**SEC3 (Exocyst complex component SEC3) in Saccharomyces cerevisiae**

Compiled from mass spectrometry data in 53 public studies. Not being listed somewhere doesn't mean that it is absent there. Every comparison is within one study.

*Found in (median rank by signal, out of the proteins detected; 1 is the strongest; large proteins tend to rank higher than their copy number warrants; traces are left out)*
• meiotic cells: #1400 of 2600 (1 study)
• cultured cells: #1800 of 3700 (45 studies, middle half 1200 to 2100)

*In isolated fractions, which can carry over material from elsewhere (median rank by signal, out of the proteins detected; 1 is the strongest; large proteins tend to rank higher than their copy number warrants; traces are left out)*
• cultured cells, crude membranes: #260 of 3500 (1 study)
• cultured cells, carbonate-washed membranes: #230 of 2900 (1 study)
• cultured cells, ER membranes, Rtn1 immunoisolation: #280 of 1600 (1 study)
• cultured cells, ER membranes, Elo3 immunoisolation: #360 of 2100 (1 study)
• cultured cells, chromatin: #700 of 4300 (2 studies, 680 to 710)
• cultured cells, nucleus: #770 of 3400 (1 study)

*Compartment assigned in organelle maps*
• plasma membrane: yeast cells

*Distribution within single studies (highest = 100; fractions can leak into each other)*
• fractions of cultured cells: ER membranes, Rtn1 immunoisolation 100, carbonate-washed membranes 60, crude membranes 53, whole 25

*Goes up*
• Saccharomyces cerevisiae P1 strain colonies grown 4 days on GMA medium | psr1 psr2 double deletion vs wild type | 1.7-fold (n=3)
• Saccharomyces cerevisiae anchor-away strain cells | 42 °C for 30 min vs 25 °C, control strain | 2-fold (n=3)

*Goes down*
• Saccharomyces cerevisiae cells | 42 °C for 60 min vs 25 °C, Hsf1-depleted Msn2/4-deleted cells | quantified only in Mutant soluble 25C (n=3)

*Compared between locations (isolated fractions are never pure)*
• Saccharomyces cerevisiae cells expressing Elo3 bait grown in SCD complete medium | Elo3-isolated ER membranes vs whole cell lysate | 2.6-fold higher (n=3)
• Saccharomyces cerevisiae cells expressing Rtn1 bait grown in SCD complete medium | Rtn1-isolated ER membranes vs whole cell lysate | 3-fold higher (n=3)

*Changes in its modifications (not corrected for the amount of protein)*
• S254 phosphorylation (P33332): Saccharomyces cerevisiae wild-type cells grown in synthetic dextrose complete medium | nitrogen starvation vs exponential growth, wild type | 2.1-fold lower (n=6)
• S256 phosphorylation (P33332): Saccharomyces cerevisiae wild-type cells grown in synthetic dextrose complete medium | nitrogen starvation vs exponential growth, wild type | 1.7-fold lower (n=6)
• S256 phosphorylation (P33332): Saccharomyces cerevisiae BY4741 cells | starvation vs exponential growth | quantified only in Exponential (n=2)
• S260 phosphorylation (P33332): Saccharomyces cerevisiae wild-type cells grown in synthetic dextrose complete medium | nitrogen starvation vs exponential growth, wild type | 2.7-fold higher (n=6)
• S260 phosphorylation (P33332): Saccharomyces cerevisiae BY4741 cells | starvation vs exponential growth | quantified only in Exponential (n=2)
• S3 phosphorylation (P33332): Saccharomyces cerevisiae cells grown in synthetic dextrose complete medium | rapamycin for 1 h vs untreated, in npr1 deletion cells | 1.7-fold lower (n=3)
• S317 phosphorylation (P33332): Saccharomyces cerevisiae wild-type cells grown in synthetic dextrose complete medium | nitrogen starvation vs exponential growth, wild type | 1.6-fold higher (n=6)
• S318 phosphorylation (P33332): Saccharomyces cerevisiae wild-type cells grown in synthetic dextrose complete medium | nitrogen starvation vs exponential growth, wild type | 1.6-fold higher (n=6)
• S318 phosphorylation (P33332): Saccharomyces cerevisiae BY4741 cells | starvation vs exponential growth | 5.6-fold higher (n=2)
• S32 phosphorylation (P33332): Saccharomyces cerevisiae BY4741 cells | starvation vs exponential growth | 8.5-fold lower (n=2)
• S35 phosphorylation (P33332): Saccharomyces cerevisiae BY4741 cells | starvation vs exponential growth | quantified only in Exponential (n=2)
• S4 phosphorylation (P33332): Saccharomyces cerevisiae cells grown in synthetic dextrose complete medium | rapamycin for 1 h vs untreated, in npr1 deletion cells | 1.6-fold lower (n=3)
• S4 phosphorylation (P33332): Saccharomyces cerevisiae wild-type cells grown in synthetic dextrose complete medium | nitrogen starvation vs exponential growth, wild type | 1.8-fold lower (n=6)
• S43 phosphorylation (P33332): Saccharomyces cerevisiae cells grown in SD medium | 8 days of starvation vs exponential growth, both untreated | 3.3-fold lower (n=3)
• S43 phosphorylation (P33332): Saccharomyces cerevisiae cells grown in SD medium | heat shock vs exponential growth, both untreated | quantified only in exponential untreated (n=3)
• S43 phosphorylation (P33332): Saccharomyces cerevisiae BY4741 cells | starvation vs exponential growth | 6.9-fold lower (n=2)
• S6 phosphorylation (P33332): Saccharomyces cerevisiae wild-type cells grown in synthetic dextrose complete medium | nitrogen starvation vs exponential growth, wild type | 1.6-fold lower (n=6)
• S6 phosphorylation (P33332): Saccharomyces cerevisiae BY4741 cells | starvation vs exponential growth | quantified only in Exponential (n=2)
• S69 phosphorylation (P33332): Saccharomyces cerevisiae BY4741 cells | starvation vs exponential growth | quantified only in Exponential (n=2)
• S72 phosphorylation (P33332): Saccharomyces cerevisiae BY4741 cells | starvation vs exponential growth | 2.2-fold lower (n=2)
• T321 phosphorylation (P33332): Saccharomyces cerevisiae BY4741 cells | starvation vs exponential growth | 4.9-fold higher (n=2)